Protein changes in human MEG-01 megakaryoblastic cells overexpressing wild-type FLI1

FLI1 is an ETS-family transcription factor that activates many megakaryocytic and endothelial genes, and inherited loss of FLI1 function causes thrombocytopenia with abnormal platelet granules. Here MEG-01 megakaryoblastic cells were transduced to overexpress wild-type FLI1 and compared with cells carrying an empty vector.

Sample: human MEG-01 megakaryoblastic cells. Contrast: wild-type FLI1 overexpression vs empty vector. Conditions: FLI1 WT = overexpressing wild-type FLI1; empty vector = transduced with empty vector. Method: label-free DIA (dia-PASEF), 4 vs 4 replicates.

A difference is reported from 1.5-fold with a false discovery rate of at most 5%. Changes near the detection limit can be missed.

Of 7389 proteins tested, 79 were higher and 71 lower in “FLI1 WT” than in “empty vector”.

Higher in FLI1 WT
FLI1 (Friend leukemia integration 1 transcription factor): 16x, 4/4 agree; THBS1 (Thrombospondin-1): 4.4x, 4/4 agree; LOXL3 (Lysyl oxidase homolog 3): 3.9x, 4/4 agree; TIMP3 (Metalloproteinase inhibitor 3): 3.8x, 4/4 agree; WNT11 (Protein Wnt-11): 3.1x, 4/4 agree; BCL3 (B-cell lymphoma 3 protein): 2.9x, 4/4 agree; FLT4 (Vascular endothelial growth factor receptor 3): 2.7x, 4/4 agree; ARAP3 (Arf-GAP with Rho-GAP domain, ANK repeat and PH domain-containing protein 3): 2.7x, 4/4 agree; THBD (Thrombomodulin): 2.6x, 4/4 agree; AHR (Aryl hydrocarbon receptor): 2.6x, 4/4 agree; TMEM109 (Voltage-gated monoatomic cation channel TMEM109): 2.5x, 4/4 agree; SPRY1 (Protein sprouty homolog 1): 2.1x, 4/4 agree; BIN1 (Myc box-dependent-interacting protein 1): 2.1x, 4/4 agree; HMGN4 (High mobility group nucleosome-binding domain-containing protein 4): 2.1x, 4/4 agree.
COX7B (Cytochrome c oxidase subunit 7B, mitochondrial): 2x, 4/4 agree; PLOD2 (Procollagen-lysine,2-oxoglutarate 5-dioxygenase 2): 1.9x, 4/4 agree; IGF1R (Insulin-like growth factor 1 receptor): 1.9x, 4/4 agree; MCAM (Cell surface glycoprotein MUC18): 1.9x, 4/4 agree; S100A16 (Protein S100-A16): 1.9x, 4/4 agree; TSPYL2 (Testis-specific Y-encoded-like protein 2): 1.9x, 4/4 agree; PLAUR (Urokinase plasminogen activator surface receptor): 1.9x, 4/4 agree; PROS1 (Vitamin K-dependent protein S): 1.9x, 4/4 agree; S100A4 (Protein S100-A4): 1.8x, 4/4 agree; S100A13 (Protein S100-A13): 1.8x, 4/4 agree; SERF2 (Small EDRK-rich factor 2): 1.8x, 4/4 agree; ID1 (DNA-binding protein inhibitor ID-1): 1.8x, 4/4 agree; SH3RF1 (E3 ubiquitin-protein ligase SH3RF1): 1.8x, 4/4 agree; RECK (Reversion-inducing cysteine-rich protein with Kazal motifs): 1.8x, 4/4 agree.
LLGL2 (LLGL scribble cell polarity complex component 2): 1.8x, 4/4 agree; CAVIN1 (Caveolae-associated protein 1): 1.7x, 4/4 agree; VEPH1 (Ventricular zone-expressed PH domain-containing protein homolog 1): 1.7x, 4/4 agree; ITGB3 (Integrin beta-3): 1.7x, 4/4 agree; H1-10 (Histone H1.10): 1.7x, 4/4 agree; ITGAV (Integrin alpha-V): 1.7x, 4/4 agree; SHANK3 (SH3 and multiple ankyrin repeat domains protein 3): 1.7x, 4/4 agree; TMEM106A (Transmembrane protein 106A): 1.7x, 4/4 agree; RASGRP2 (RAS guanyl-releasing protein 2): 1.7x, 4/4 agree; HES1 (Transcription factor HES-1): 1.7x, 2/2 agree; FNDC3B (Fibronectin type III domain-containing protein 3B): 1.7x, 4/4 agree; EVL (Ena/VASP-like protein): 1.7x, 4/4 agree; CD44 (CD44 antigen): 1.7x, 4/4 agree; SNRK (SNF-related serine/threonine-protein kinase): 1.7x, 4/4 agree.
CDCA7 (Cell division cycle-associated protein 7): 1.7x, 4/4 agree; FCER1G (High affinity immunoglobulin epsilon receptor subunit gamma): 1.7x, 4/4 agree; FUT1 (Galactoside alpha-(1,2)-fucosyltransferase 1): 1.7x, 4/4 agree; AKAP12 (A-kinase anchor protein 12): 1.7x, 4/4 agree; TOMM7 (Mitochondrial import receptor subunit TOM7 homolog): 1.6x, 4/4 agree; BCAM (Basal cell adhesion molecule): 1.6x, 4/4 agree; PLCB3 (1-phosphatidylinositol 4,5-bisphosphate phosphodiesterase beta-3): 1.6x, 4/4 agree; TP53I3 (Quinone oxidoreductase PIG3): 1.6x, 4/4 agree; SIGLEC12 (Sialic acid-binding Ig-like lectin 12): 1.6x, 4/4 agree; APOL3 (Apolipoprotein L3): 1.6x, 4/4 agree; CYP4F22 (Ultra-long-chain fatty acid omega-hydroxylase): 1.6x, 4/4 agree; ENC1 (Ectoderm-neural cortex protein 1): 1.6x, 4/4 agree; ATF6B (Cyclic AMP-dependent transcription factor ATF-6 beta): 1.6x, 4/4 agree; RHOF (Rho-related GTP-binding protein RhoF): 1.6x, 4/4 agree.
THBS4 (Thrombospondin-4): 1.6x, 4/4 agree; COX14 (Cytochrome c oxidase assembly protein COX14): 1.6x, 4/4 agree; GIMAP2 (GTPase IMAP family member 2): 1.6x, 4/4 agree; VAMP5 (Vesicle-associated membrane protein 5): 1.6x, 4/4 agree; ICAM1 (Intercellular adhesion molecule 1): 1.6x, 4/4 agree; CKM/CKB (Creatine kinase M-type): 1.5x, 4/4 agree; H3-7 (Histone H3-7): 1.5x, 4/4 agree; CD82 (CD82 antigen): 1.5x, 4/4 agree; PTBP2 (Polypyrimidine tract-binding protein 2): 1.5x, 3/3 agree; PCGF2 (Polycomb group RING finger protein 2): 1.5x, 4/4 agree; UTRN (Utrophin): 1.5x, 4/4 agree; CD109 (CD109 antigen): 1.5x, 4/4 agree; NOTCH1 (Neurogenic locus notch homolog protein 1): 1.5x, 4/4 agree; KCT2 (Keratinocyte-associated transmembrane protein 2): 1.5x, 4/4 agree.
SERPINB1 (Leukocyte elastase inhibitor): 1.5x, 4/4 agree; NR1H2 (Oxysterols receptor LXR-beta): 1.5x, 4/4 agree; MPDZ (Multiple PDZ domain protein): 1.5x, 4/4 agree; ZBTB7A (Zinc finger and BTB domain-containing protein 7A): 1.5x, 4/4 agree.

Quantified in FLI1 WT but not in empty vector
ACE (Angiotensin-converting enzyme): 4/4 replicates; CD14 (Monocyte differentiation antigen CD14): 4/4 replicates; RASIP1 (Ras-interacting protein 1): 4/4 replicates; HECW2 (E3 ubiquitin-protein ligase HECW2): 4/4 replicates; SLC48A1 (Heme transporter HRG1): 4/4 replicates.

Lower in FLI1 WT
GPX1 (Glutathione peroxidase 1): 4.5x, 4/4 agree; SELENOH (Selenoprotein H): 4.1x, 4/4 agree; IGFBP4 (Insulin-like growth factor-binding protein 4): 3.4x, 4/4 agree; CYP1B1 (Cytochrome P450 1B1): 3.1x, 3/3 agree; GPX4 (Phospholipid hydroperoxide glutathione peroxidase GPX4): 3.1x, 4/4 agree; SERPINB2 (Plasminogen activator inhibitor 2): 2.4x, 4/4 agree; CALB1 (Calbindin): 2.4x, 4/4 agree; NDFIP2 (NEDD4 family-interacting protein 2): 2.3x, 3/3 agree; GBP5 (Guanylate-binding protein 5): 2.3x, 4/4 agree; NR2F1/NR2F2 (COUP transcription factor 1): 2.2x, 4/4 agree; OBSL1 (Obscurin-like protein 1): 2.2x, 4/4 agree; PDE3A (cGMP-inhibited 3',5'-cyclic phosphodiesterase 3A): 2.1x, 4/4 agree; NR2F2 (COUP transcription factor 2): 2.1x, 4/4 agree; COLGALT2 (Procollagen galactosyltransferase 2): 1.9x, 4/4 agree; NDFIP1 (NEDD4 family-interacting protein 1): 1.9x, 4/4 agree; CEP128 (Centrosomal protein of 128 kDa): 1.8x, 2/2 agree; ENPP3 (Ectonucleotide pyrophosphatase/phosphodiesterase family member 3): 1.8x, 4/4 agree; USP11 (Ubiquitin carboxyl-terminal hydrolase 11): 1.7x, 4/4 agree; RGS14 (Regulator of G-protein signaling 14): 1.7x, 4/4 agree; SELENON (Selenoprotein N): 1.7x, 4/4 agree; CLEC11A (C-type lectin domain family 11 member A): 1.7x, 4/4 agree; KCTD2 (BTB/POZ domain-containing protein KCTD2): 1.7x, 4/4 agree; RINL (Ras and Rab interactor-like protein): 1.7x, 4/4 agree.
FTL (Ferritin light chain): 1.7x, 4/4 agree; SLC35F6 (Solute carrier family 35 member F6): 1.7x, 4/4 agree; KIT (Mast/stem cell growth factor receptor Kit): 1.7x, 4/4 agree; ECT2 (Protein ECT2): 1.7x, 4/4 agree; CAPN5 (Calpain-5): 1.7x, 4/4 agree; POMP (Proteasome maturation protein): 1.7x, 4/4 agree; FTH1 (Ferritin heavy chain): 1.7x, 4/4 agree; ASNS (Asparagine synthetase [glutamine-hydrolyzing]): 1.7x, 4/4 agree; PDLIM2 (PDZ and LIM domain protein 2): 1.6x, 4/4 agree; HPGDS (Hematopoietic prostaglandin D synthase): 1.6x, 4/4 agree; APOBEC3B (DNA dC->dU-editing enzyme APOBEC-3B): 1.6x, 4/4 agree; CHD5 (Chromodomain-helicase-DNA-binding protein 5): 1.6x, 4/4 agree; IFIT3 (Interferon-induced protein with tetratricopeptide repeats 3): 1.6x, 2/2 agree; HPGD (15-hydroxyprostaglandin dehydrogenase [NAD(+)]): 1.6x, 4/4 agree; CLN5 (Bis(monoacylglycero)phosphate synthase CLN5): 1.6x, 4/4 agree; PLBD2 (Putative phospholipase B-like 2): 1.6x, 4/4 agree; ACP3 (Prostatic acid phosphatase): 1.6x, 4/4 agree; ERG (Transcriptional regulator ERG): 1.6x, 4/4 agree; CHAC1 (Glutathione-specific gamma-glutamylcyclotransferase 1): 1.6x, 4/4 agree; HDHD2 (Haloacid dehalogenase-like hydrolase domain-containing protein 2): 1.6x, 4/4 agree; ARHGAP6 (Rho GTPase-activating protein 6): 1.6x, 4/4 agree; PIK3C2B (Phosphatidylinositol 4-phosphate 3-kinase C2 domain-containing subunit beta): 1.6x, 4/4 agree; BIRC5 (Baculoviral IAP repeat-containing protein 5): 1.6x, 4/4 agree.
CDT1 (DNA replication factor Cdt1): 1.6x, 4/4 agree; PSD4 (PH and SEC7 domain-containing protein 4): 1.6x, 4/4 agree; CORO1B (Coronin-1B): 1.6x, 4/4 agree; ESPL1 (Separin): 1.6x, 4/4 agree; FAM107B (Protein FAM107B): 1.6x, 4/4 agree; RILPL2 (RILP-like protein 2): 1.5x, 4/4 agree; PTK2B (Protein-tyrosine kinase 2-beta): 1.5x, 4/4 agree; AACS (Acetoacetyl-CoA synthetase): 1.5x, 4/4 agree; RNASET2 (Ribonuclease T2): 1.5x, 4/4 agree; PANX1 (Pannexin-1): 1.5x, 4/4 agree; CTSS (Cathepsin S): 1.5x, 4/4 agree; F2R (Proteinase-activated receptor 1): 1.5x, 3/3 agree; TIGAR (Fructose-2,6-bisphosphatase TIGAR): 1.5x, 4/4 agree; HDC (Histidine decarboxylase): 1.5x, 4/4 agree; RAB44 (Ras-related protein Rab-44): 1.5x, 4/4 agree; GAS2L3 (GAS2-like protein 3): 1.5x, 4/4 agree; UBE2S (Ubiquitin-conjugating enzyme E2 S): 1.5x, 4/4 agree; ATP13A3 (Polyamine-transporting ATPase 13A3): 1.5x, 4/4 agree; NUDT1 (Oxidized purine nucleoside triphosphate hydrolase): 1.5x, 4/4 agree; NEO1 (Neogenin): 1.5x, 4/4 agree; ARL15 (ADP-ribosylation factor-like protein 15): 1.5x, 4/4 agree; KEL (Kell blood group glycoprotein): 1.5x, 4/4 agree; GTSE1 (G2 and S phase-expressed protein 1): 1.5x, 4/4 agree.
MELK (Maternal embryonic leucine zipper kinase): 1.5x, 4/4 agree; IVNS1ABP (Influenza virus NS1A-binding protein): 1.5x, 4/4 agree.

Many of the raised proteins are surface, adhesion or signalling molecules typical of megakaryocytes and endothelium, such as thrombospondin-1, thrombomodulin, VEGF receptor 3, MCAM, ICAM1, NOTCH1 and RASGRP2, and angiotensin-converting enzyme and CD14 were detected only with FLI1 overexpressed. Among the lowered proteins are the selenoproteins GPX1, GPX4 and selenoprotein H, together with the KIT receptor. FLI1 is expressed well above its endogenous level here, so some changes may reflect overexpression rather than normal physiology.